**Chlorocebus sabaeus KIF20A Kinesin-like protein [A0A0D9RL98]**

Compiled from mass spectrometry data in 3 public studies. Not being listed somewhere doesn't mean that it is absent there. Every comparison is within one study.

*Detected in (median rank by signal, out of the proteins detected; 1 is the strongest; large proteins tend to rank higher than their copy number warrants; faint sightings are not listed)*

• Vero E6 cells (Chlorocebus sabaeus with Severe acute respiratory syndrome coronavirus 2)  no. 2100 of 4300 (1 study)
• COS-7 cells  no. 3600 of 7900 (1 study)

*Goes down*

• Vero E6 African green monkey kidney cells | SARS-CoV-2 infection (24 h) vs mock | 1.4x (n=3)